T20H2.2, Thioredoxin superfamily protein, Arabidopsis thaliana

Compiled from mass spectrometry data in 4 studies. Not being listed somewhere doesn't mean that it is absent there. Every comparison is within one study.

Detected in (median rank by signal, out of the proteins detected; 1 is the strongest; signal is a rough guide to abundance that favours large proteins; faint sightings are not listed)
- seed | no. 620 of 4600 (2 studies, 480 to 770)

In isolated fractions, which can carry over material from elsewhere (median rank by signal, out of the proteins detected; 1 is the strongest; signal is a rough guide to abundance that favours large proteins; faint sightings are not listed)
- leaf apoplast, apoplastic fluid (Arabidopsis thaliana with Albugo laibachii) | no. 360 of 2000 (1 study)
- leaf apoplast, apoplastic fluid | no. 420 of 1800 (1 study)
- leaf apoplast, apoplastic fluid (Arabidopsis thaliana with Albugo candida) | no. 580 of 2000 (1 study)

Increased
- 6-day-old Arabidopsis thaliana gun1-102 mutant seedlings | lincomycin vs untreated, in gun1-102 mutant | 1.7× (n=3)

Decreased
- seeds of Arabidopsis thaliana Col-0 | 48 h vs 26 h after imbibition | 1.9× (n=3)
- seeds of Arabidopsis thaliana Col-0 | 72 h vs 48 h after imbibition | 4× (n=3)